AMP nucleosidase (amn), Bordetella pertussis

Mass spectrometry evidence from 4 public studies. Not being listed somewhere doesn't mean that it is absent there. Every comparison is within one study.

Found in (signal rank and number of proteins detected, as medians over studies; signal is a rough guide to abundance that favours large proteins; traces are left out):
  cultured cells | no. 920 of 1500 (3 studies, 720 to 950)

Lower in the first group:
  Bordetella pertussis Tohama I cultured in Steiner-Scholte medium | hfq deletion vs wild type, both in iron-depleted medium | 3.1× (n=4)
  Bordetella pertussis Tohama I bacterial cells grown in Stainer-Scholte medium | JN1 rplN 5'-UTR mutant vs wild type | 1.7× (n=3)